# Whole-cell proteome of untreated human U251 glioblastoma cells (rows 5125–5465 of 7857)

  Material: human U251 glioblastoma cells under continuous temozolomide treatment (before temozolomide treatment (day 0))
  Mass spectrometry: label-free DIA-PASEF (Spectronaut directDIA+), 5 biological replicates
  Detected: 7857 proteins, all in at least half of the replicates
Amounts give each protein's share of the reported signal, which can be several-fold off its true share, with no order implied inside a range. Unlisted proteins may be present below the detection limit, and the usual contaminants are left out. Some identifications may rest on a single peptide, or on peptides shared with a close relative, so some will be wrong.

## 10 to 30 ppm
  ABRACL
  ACBD6
  ACD
  ACSL1
  ACTR6
  ADAM15
  ALG11
  ALG9
  AMZ2
  APAF1
  APBA2
  APBB2
  ARG2
  ARHGAP5
  ARK2N
  ARL2BP
  ASB9
  ASXL2
  ATAD3B
  ATE1
  ATL3
  ATP11B
  ATXN3
  AURKA
  BBX
  BCAS3
  BCDIN3D
  BLOC1S5
  BORCS6
  BRD8
  BSDC1
  BST2
  C14orf119
  C16orf87
  C17orf75
  C19orf25
  C1orf50
  C1orf52
  C5orf22
  C6orf89
  CAB39
  CACTIN
  CAMK2G
  CBX4
  CBX6
  CBY2
  CCDC127
  CCDC92
  CCM2
  CD58
  CD81
  CDC42EP3
  CDC42SE2
  CDKN1B
  CHD9
  CHDH
  CHPF2
  CHST7
  CIAO2A
  CLCN7
  CLEC16A
  CLN5
  CLYBL
  CMC4
  COMMD5
  CPQ
  CPVL
  CRY1/CRY2
  CTSH
  CYBRD1
  CYP20A1
  CYP51A1
  DCAF6
  DDR1
  DECR2
  DGKZ
  DIPK2A
  DNM3
  DPY19L3
  DTNB
  DXO
  DYNLT2B
  DYNLT3
  EML3
  EOGT
  EPM2AIP1
  ERLEC1
  EXOG
  EYA3
  FAM32A
  FAM76B
  FBRS
  FBXO45
  FBXO9
  FBXW9
  FGFR1
  FIG4
  FMNL1
  FOXO3
  FREM2
  FRMD4A
  FSD1
  GALNS
  GAMT
  GDAP2
  GEN1
  GFOD2
  GLYATL2
  GM2A
  GMEB1
  GNG2
  GNPTAB
  GORASP1
  GPALPP1
  GPAT3
  GPAT4
  GPN1
  GRK6
  GTF2A2
  GTF2E1
  GTPBP3
  HERC5
  HERPUD2
  HEY1
  HOMER3
  HS1BP3
  HSCB
  IFRD1
  IFT22
  IFT56
  IFT74
  IL17RA
  IL1RAP
  INO80C
  INTS6
  IP6K1
  IPO13
  ITGAE
  ITPR1
  ITSN1
  JUN
  KAT2B
  KAT8
  KBTBD4
  KCNN4
  KDM3A
  KIF14
  KIRREL1
  KLF16
  KLHL12
  KMT2D
  L3MBTL1
  LACTB
  LGALS8
  LRCH1
  LRR1
  LRRC1
  LRRC20
  LRRC8C
  LYRM7
  MAD2L1BP
  MAML2
  MAN1A2
  MANSC1
  MAP2K4
  MAP3K19
  MARS2
  MAZ
  MED10
  MED24
  MED25
  MED4
  METTL2A
  MFF
  MGST3
  MICAL2
  MICU1
  MMS22L
  MOB3A
  MPDU1
  MSRB3
  MTF2
  MTFP1
  MTFR1L
  NADK
  NANOS1
  NEBL
  NEIL2
  NET1/ARHGEF3
  NFAT5
  NID1
  NME1
  NOL12
  NSL1
  NSMAF
  NUP42
  OPLAH
  ORMDL3
  OS9
  OXSM
  PAM
  PANK3
  PANX1
  PARL
  PARP4
  PAXIP1
  PCDHGC3
  PCGF2
  PCMTD1
  PDK2
  PGPEP1
  PGS1
  PHC3
  PHYH
  PIGK
  PIGW
  PITPNC1
  PLEKHG1
  PLSCR1
  PMS2P11
  POLR1F
  POMGNT2
  PPHLN1
  PPP1R16A
  PRKAR1B
  PSEN1
  PSMG3
  PTCD1
  PTDSS2
  PTPN6
  PTPRN2
  PUS3
  RAB4B
  RAB9A
  RADX
  RAI1
  RALGAPA2
  RBM6
  RBPJ
  RCOR1
  RDH13
  RIGI
  RMND5A
  RPF1
  RPS6KB1
  RPS6KB2
  RPUSD4
  RRP7A
  RSF1
  RTF2
  RUFY3
  SAMD9L
  SCLY
  SCN4B
  SCPEP1
  SCRN2
  SELENOH
  SENP1
  SERINC3
  SERPINE2
  SETX
  SH3BP4
  SH3RF1
  SHANK3
  SLBP
  SLC1A3
  SLC25A33
  SLC25A52/SLC25A51
  SLC2A3
  SLC33A1
  SLC39A3
  SLC6A8
  SLX4
  SMG6
  SMG7
  SPIRE1
  SRP19
  STAMBPL1
  STIM1
  STK25
  STK38
  STX10
  STX16
  SURF2
  SYF2
  SYT8
  TAB2
  TADA3
  TAF15
  TAF9B
  TCEA2
  TCF3
  TEAD1
  THTPA
  TIMP2
  TJAP1
  TLE5
  TMCC3
  TMED8
  TMEM141
  TMEM50A
  TOMM40L
  TPCN2
  TRIAP1
  TRIQK
  TRMT1L
  TSC22D4
  TSEN15
  TSPAN14
  TSPYL1
  TSTD1
  TTC13
  TTC39B
  TTC39C
  TTPAL
  TUBGCP4
  UBL7
  UBP1
  USP34
  VAC14
  WAC
  WDR47
  WWP2
  XPR1
  XXYLT1
  ZBTB38
  ZC3H8
  ZCCHC9
  ZDHHC13
  ZFAND1
  ZFP36L2
  ZFX
  ZFYVE26
  ZGPAT
  ZMYM4
  ZNF217
  ZNF281
  ZNF292
  ZNF318
  ZNF507
  ZNHIT6